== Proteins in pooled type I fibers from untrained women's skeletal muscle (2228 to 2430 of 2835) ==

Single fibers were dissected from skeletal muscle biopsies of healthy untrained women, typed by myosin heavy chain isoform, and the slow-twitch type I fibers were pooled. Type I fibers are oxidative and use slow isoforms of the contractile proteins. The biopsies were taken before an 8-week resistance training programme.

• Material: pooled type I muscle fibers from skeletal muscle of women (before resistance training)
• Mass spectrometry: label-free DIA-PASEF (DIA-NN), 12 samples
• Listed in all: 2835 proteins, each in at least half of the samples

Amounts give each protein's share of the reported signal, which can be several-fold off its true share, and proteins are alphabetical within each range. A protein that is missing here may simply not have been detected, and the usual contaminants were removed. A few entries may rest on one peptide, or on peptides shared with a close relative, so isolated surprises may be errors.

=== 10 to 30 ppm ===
{"symbol": "AASS", "description": "Alpha-aminoadipic semialdehyde synthase, mitochondrial"}
{"symbol": "ACE", "description": "Angiotensin-converting enzyme"}
{"symbol": "ACOT1", "description": "Acyl-coenzyme A thioesterase 1"}
{"symbol": "ACTL6A", "description": "Actin-like protein 6A"}
{"symbol": "ACTR1B", "description": "Beta-centractin"}
{"symbol": "ADPRH", "description": "ADP-ribosylhydrolase ARH1"}
{"symbol": "ADRM1", "description": "Proteasomal ubiquitin receptor ADRM1"}
{"symbol": "AFG1L", "description": "AFG1-like ATPase"}
{"symbol": "AGPS", "description": "Alkyldihydroxyacetonephosphate synthase, peroxisomal"}
{"symbol": "AHCYL1", "description": "S-adenosylhomocysteine hydrolase-like protein 1"}
{"symbol": "AKAP12", "description": "A-kinase anchor protein 12"}
{"symbol": "AP4S1", "description": "AP-4 complex subunit sigma-1"}
{"symbol": "ARF5", "description": "ADP-ribosylation factor 5"}
{"symbol": "ARPC5L", "description": "Actin-related protein 2/3 complex subunit 5-like protein"}
{"symbol": "ASB14", "description": "Ankyrin repeat and SOCS box protein 14"}
{"symbol": "ATE1", "description": "Arginyl-tRNA--protein transferase 1"}
{"symbol": "ATG3", "description": "Ubiquitin-like-conjugating enzyme ATG3"}
{"symbol": "ATP5IF1", "description": "ATPase inhibitor, mitochondrial"}
{"symbol": "BNIP1", "description": "Vesicle transport protein SEC20"}
{"symbol": "BORCS7", "description": "BLOC-1-related complex subunit 7"}
{"symbol": "BTF3", "description": "Transcription factor BTF3"}
{"symbol": "BUB3", "description": "Mitotic checkpoint protein BUB3"}
{"symbol": "C6orf136", "description": "Uncharacterized protein C6orf136"}
{"symbol": "CACYBP", "description": "Calcyclin-binding protein"}
{"symbol": "CAPG", "description": "Macrophage-capping protein"}
{"symbol": "CCDC47", "description": "PAT complex subunit CCDC47"}
{"symbol": "CD2AP", "description": "CD2-associated protein"}
{"symbol": "CD38", "description": "ADP-ribosyl cyclase/cyclic ADP-ribose hydrolase 1"}
{"symbol": "CDV3", "description": "Protein CDV3 homolog"}
{"symbol": "CEFIP", "description": "Cardiac-enriched FHL2-interacting protein"}
{"symbol": "CFHR1", "description": "Complement factor H-related protein 1"}
{"symbol": "CHID1", "description": "Chitinase domain-containing protein 1"}
{"symbol": "CHMP2A", "description": "Charged multivesicular body protein 2a"}
{"symbol": "CLASP1", "description": "CLIP-associating protein 1"}
{"symbol": "CLIC1", "description": "Chloride intracellular channel protein 1"}
{"symbol": "CLIC4", "description": "Chloride intracellular channel protein 4"}
{"symbol": "CLPX", "description": "ATP-dependent clpX-like chaperone, mitochondrial"}
{"symbol": "CLYBL", "description": "Citramalyl-CoA lyase, mitochondrial"}
{"symbol": "CNBP", "description": "CCHC-type zinc finger nucleic acid binding protein"}
{"symbol": "CNN1", "description": "Calponin-1"}
{"symbol": "COA4", "description": "Cytochrome c oxidase assembly factor 4 homolog, mitochondrial"}
{"symbol": "COPB1", "description": "Coatomer subunit beta"}
{"symbol": "CPSF6", "description": "Cleavage and polyadenylation specificity factor subunit 6"}
{"symbol": "CSMD3", "description": "CUB and sushi domain-containing protein 3"}
{"symbol": "CTNNA1", "description": "Catenin alpha-1"}
{"symbol": "CTTN", "description": "Src substrate cortactin"}
{"symbol": "DBN1", "description": "Drebrin"}
{"symbol": "DFFA", "description": "DNA fragmentation factor subunit alpha"}
{"symbol": "DNAJC7", "description": "DnaJ homolog subfamily C member 7"}
{"symbol": "DOHH", "description": "Deoxyhypusine hydroxylase"}
{"symbol": "DPT", "description": "Dermatopontin"}
{"symbol": "DUSP13A", "description": "Dual specificity protein phosphatase 13A"}
{"symbol": "DUSP22", "description": "Dual specificity protein phosphatase 22"}
{"symbol": "DYNLT3", "description": "Dynein light chain Tctex-type 3"}
{"symbol": "DYRK1A", "description": "Dual specificity tyrosine-phosphorylation-regulated kinase 1A"}
{"symbol": "EEFSEC", "description": "Selenocysteine-specific elongation factor"}
{"symbol": "EGFLAM", "description": "Pikachurin"}
{"symbol": "EIF3E", "description": "Eukaryotic translation initiation factor 3 subunit E"}
{"symbol": "EIF4B", "description": "Eukaryotic translation initiation factor 4B"}
{"symbol": "EIF5B", "description": "Eukaryotic translation initiation factor 5B"}
{"symbol": "EPB41L2", "description": "Band 4.1-like protein 2"}
{"symbol": "EPN1", "description": "Epsin-1"}
{"symbol": "FAM98A", "description": "Protein FAM98A"}
{"symbol": "FGGY", "description": "FGGY carbohydrate kinase domain-containing protein"}
{"symbol": "FTO", "description": "Alpha-ketoglutarate-dependent dioxygenase FTO"}
{"symbol": "GABARAP", "description": "Gamma-aminobutyric acid receptor-associated protein"}
{"symbol": "GALE", "description": "UDP-glucose 4-epimerase"}
{"symbol": "GBF1", "description": "Golgi-specific brefeldin A-resistance guanine nucleotide exchange factor 1"}
{"symbol": "GBP2", "description": "Guanylate-binding protein 2"}
{"symbol": "GGA1", "description": "ADP-ribosylation factor-binding protein GGA1"}
{"symbol": "GIT2", "description": "ARF GTPase-activating protein GIT2"}
{"symbol": "GLS", "description": "Glutaminase kidney isoform, mitochondrial"}
{"symbol": "GOLPH3", "description": "Golgi phosphoprotein 3"}
{"symbol": "GPC1", "description": "Glypican-1"}
{"symbol": "GSPT2", "description": "Eukaryotic peptide chain release factor GTP-binding subunit ERF3B"}
{"symbol": "GSTM4", "description": "Glutathione S-transferase Mu 4"}
{"symbol": "HDHD3", "description": "Haloacid dehalogenase-like hydrolase domain-containing protein 3"}
{"symbol": "HECTD3", "description": "E3 ubiquitin-protein ligase HECTD3"}
{"symbol": "HLA-C", "description": "HLA class I histocompatibility antigen, C alpha chain"}
{"symbol": "HMGB2", "description": "High mobility group protein B2"}
{"symbol": "HOOK3", "description": "Protein Hook homolog 3"}
{"symbol": "HPR", "description": "Haptoglobin-related protein"}
{"symbol": "HS1BP3", "description": "HCLS1-binding protein 3"}
{"symbol": "HSPA12A", "description": "Heat shock 70 kDa protein 12A"}
{"symbol": "IFT70B", "description": "Intraflagellar transport protein 70B"}
{"symbol": "IGHV1-18", "description": "Immunoglobulin heavy variable 1-18"}
{"symbol": "ILF2", "description": "Interleukin enhancer-binding factor 2"}
{"symbol": "ILF3", "description": "Interleukin enhancer-binding factor 3"}
{"symbol": "IMPACT", "description": "Protein IMPACT"}
{"symbol": "INPP4B", "description": "Inositol polyphosphate 4-phosphatase type II"}
{"symbol": "ITGA8", "description": "Integrin alpha-8"}
{"symbol": "ITGAV", "description": "Integrin alpha-V"}
{"symbol": "JPT2", "description": "Jupiter microtubule associated homolog 2"}
{"symbol": "KCNJ11", "description": "ATP-sensitive inward rectifier potassium channel 11"}
{"symbol": "KPNA6", "description": "Importin subunit alpha-7"}
{"symbol": "LARP1", "description": "La-related protein 1"}
{"symbol": "LARS2", "description": "Leucine--tRNA ligase, mitochondrial"}
{"symbol": "LEMD2", "description": "LEM domain-containing protein 2"}
{"symbol": "LHPP", "description": "Phospholysine phosphohistidine inorganic pyrophosphate phosphatase"}
{"symbol": "LMAN2", "description": "Vesicular integral-membrane protein VIP36"}
{"symbol": "LRG1", "description": "Leucine-rich alpha-2-glycoprotein"}
{"symbol": "LSM14B", "description": "Protein LSM14 homolog B"}
{"symbol": "MAGOH", "description": "Protein mago nashi homolog"}
{"symbol": "MARCKS", "description": "Myristoylated alanine-rich C-kinase substrate"}
{"symbol": "METAP1D", "description": "Methionine aminopeptidase 1D, mitochondrial"}
{"symbol": "MFF", "description": "Mitochondrial fission factor"}
{"symbol": "MIEF1", "description": "Mitochondrial ribosome and complex I assembly factor AltMIEF1"}
{"symbol": "MLEC", "description": "Malectin"}
{"symbol": "MRI1", "description": "Methylthioribose-1-phosphate isomerase"}
{"symbol": "MRPL3", "description": "Large ribosomal subunit protein uL3m"}
{"symbol": "MRPL43", "description": "Large ribosomal subunit protein mL43"}
{"symbol": "MRPS11", "description": "Small ribosomal subunit protein uS11m"}
{"symbol": "MRPS25", "description": "Small ribosomal subunit protein mS25"}
{"symbol": "MRPS31", "description": "Small ribosomal subunit protein mS31"}
{"symbol": "MT-ND5", "description": "NADH-ubiquinone oxidoreductase chain 5"}
{"symbol": "MTR", "description": "Methionine synthase"}
{"symbol": "MYH11", "description": "Myosin-11"}
{"symbol": "MYLK3", "description": "Myosin light chain kinase 3"}
{"symbol": "NBAS", "description": "NBAS subunit of NRZ tethering complex"}
{"symbol": "NCBP1", "description": "Nuclear cap-binding protein subunit 1"}
{"symbol": "NCK1", "description": "SH2/SH3 adapter protein NCK1"}
{"symbol": "NCKAP1", "description": "Nck-associated protein 1"}
{"symbol": "NFIC", "description": "Nuclear factor 1 C-type"}
{"symbol": "NMRK1", "description": "Nicotinamide riboside kinase 1"}
{"symbol": "NOL6", "description": "Nucleolar protein 6"}
{"symbol": "NQO1", "description": "NAD(P)H dehydrogenase [quinone] 1"}
{"symbol": "NUDT16", "description": "U8 snoRNA-decapping enzyme"}
{"symbol": "NUP62", "description": "Nuclear pore glycoprotein p62"}
{"symbol": "OSBPL6", "description": "Oxysterol-binding protein-related protein 6"}
{"symbol": "PAK1", "description": "Serine/threonine-protein kinase PAK 1"}
{"symbol": "PCNA", "description": "Proliferating cell nuclear antigen"}
{"symbol": "PCNP", "description": "PEST proteolytic signal-containing nuclear protein"}
{"symbol": "PDK1", "description": "[Pyruvate dehydrogenase (acetyl-transferring)] kinase isozyme 1, mitochondrial"}
{"symbol": "PDLIM2", "description": "PDZ and LIM domain protein 2"}
{"symbol": "PIGK", "description": "GPI-anchor transamidase"}
{"symbol": "PIP4K2B", "description": "Phosphatidylinositol 5-phosphate 4-kinase type-2 beta"}
{"symbol": "PKLR", "description": "Pyruvate kinase PKLR"}
{"symbol": "PPIC", "description": "Peptidyl-prolyl cis-trans isomerase C"}
{"symbol": "PPP1R14C", "description": "Protein phosphatase 1 regulatory subunit 14C"}
{"symbol": "PPP6R3", "description": "Serine/threonine-protein phosphatase 6 regulatory subunit 3"}
{"symbol": "PRKCQ", "description": "Protein kinase C theta type"}
{"symbol": "PRKN", "description": "E3 ubiquitin-protein ligase parkin"}
{"symbol": "QKI", "description": "KH domain-containing RNA-binding protein QKI"}
{"symbol": "RAB18", "description": "Ras-related protein Rab-18"}
{"symbol": "RAB1A", "description": "Ras-related protein Rab-1A"}
{"symbol": "RAB35", "description": "Ras-related protein Rab-35"}
{"symbol": "RAB6A", "description": "Ras-related protein Rab-6A"}
{"symbol": "RABEP1", "description": "Rab GTPase-binding effector protein 1"}
{"symbol": "RANGAP1", "description": "Ran GTPase-activating protein 1"}
{"symbol": "RBM20", "description": "RNA-binding protein 20"}
{"symbol": "RBMX", "description": "RNA-binding motif protein, X chromosome"}
{"symbol": "RCSD1", "description": "CapZ-interacting protein"}
{"symbol": "RGN", "description": "Regucalcin"}
{"symbol": "RPA3", "description": "Replication protein A 14 kDa subunit"}
{"symbol": "RPL13A", "description": "Large ribosomal subunit protein uL13"}
{"symbol": "RPL3", "description": "Large ribosomal subunit protein uL3"}
{"symbol": "RPL32", "description": "Large ribosomal subunit protein eL32"}
{"symbol": "RPL3L", "description": "Ribosomal protein uL3-like"}
{"symbol": "RRM2B", "description": "Ribonucleoside-diphosphate reductase subunit M2 B"}
{"symbol": "SAE1", "description": "SUMO-activating enzyme subunit 1"}
{"symbol": "SELENOO", "description": "Protein adenylyltransferase SelO, mitochondrial"}
{"symbol": "SENP8", "description": "Sentrin-specific protease 8"}
{"symbol": "SEPHS2", "description": "Selenide, water dikinase 2"}
{"symbol": "SEPTIN7", "description": "Septin-7"}
{"symbol": "SF3B6", "description": "Splicing factor 3B subunit 6"}
{"symbol": "SH3BGRL", "description": "Adapter SH3BGRL"}
{"symbol": "SIX4", "description": "Homeobox protein SIX4"}
{"symbol": "SKIC3", "description": "Superkiller complex protein 3"}
{"symbol": "SLC37A4", "description": "Glucose-6-phosphate exchanger SLC37A4"}
{"symbol": "SMIM11", "description": "Small integral membrane protein 11"}
{"symbol": "SNAP23", "description": "Synaptosomal-associated protein 23"}
{"symbol": "SNRPGP15", "description": "Putative small nuclear ribonucleoprotein G-like protein 15"}
{"symbol": "SPRYD4", "description": "SPRY domain-containing protein 4"}
{"symbol": "SRP9", "description": "Signal recognition particle 9 kDa protein"}
{"symbol": "SSU72", "description": "RNA polymerase II subunit A C-terminal domain phosphatase SSU72"}
{"symbol": "STRIP2", "description": "Striatin-interacting protein 2"}
{"symbol": "SUPV3L1", "description": "ATP-dependent RNA helicase SUPV3L1, mitochondrial"}
{"symbol": "SYAP1", "description": "Synapse-associated protein 1"}
{"symbol": "TATDN3", "description": "Deoxyribonuclease TATDN3"}
{"symbol": "TCERG1", "description": "Transcription elongation regulator 1"}
{"symbol": "TGFB1I1", "description": "Transforming growth factor beta-1-induced transcript 1 protein"}
{"symbol": "THEM4", "description": "Acyl-coenzyme A thioesterase THEM4"}
{"symbol": "THTPA", "description": "Thiamine-triphosphatase"}
{"symbol": "TMEM182", "description": "Transmembrane protein 182"}
{"symbol": "TMEM256", "description": "Transmembrane protein 256"}
{"symbol": "TMPO", "description": "Lamina-associated polypeptide 2, isoforms beta/gamma"}
{"symbol": "TOMM20", "description": "Mitochondrial import receptor subunit TOM20 homolog"}
{"symbol": "TRAPPC3", "description": "Trafficking protein particle complex subunit 3"}
{"symbol": "TRMT112", "description": "Multifunctional methyltransferase subunit TRM112-like protein"}
{"symbol": "TUBG1", "description": "Tubulin gamma-1 chain"}
{"symbol": "TYMP", "description": "Thymidine phosphorylase"}
{"symbol": "UACA", "description": "Uveal autoantigen with coiled-coil domains and ankyrin repeats"}
{"symbol": "UBA6", "description": "Ubiquitin-like modifier-activating enzyme 6"}
{"symbol": "UBE2H", "description": "Ubiquitin-conjugating enzyme E2 H"}
{"symbol": "UBE4A", "description": "Ubiquitin conjugation factor E4 A"}
{"symbol": "UBQLN2", "description": "Ubiquilin-2"}
{"symbol": "UBR3", "description": "E3 ubiquitin-protein ligase UBR3"}
{"symbol": "VAC14", "description": "Protein VAC14 homolog"}
{"symbol": "VAMP5", "description": "Vesicle-associated membrane protein 5"}
{"symbol": "VASP", "description": "Vasodilator-stimulated phosphoprotein"}
{"symbol": "VPS45", "description": "Vacuolar protein sorting-associated protein 45"}
{"symbol": "ZYG11B", "description": "Protein zyg-11 homolog B"}
{"symbol": "ZYX", "description": "Zyxin"}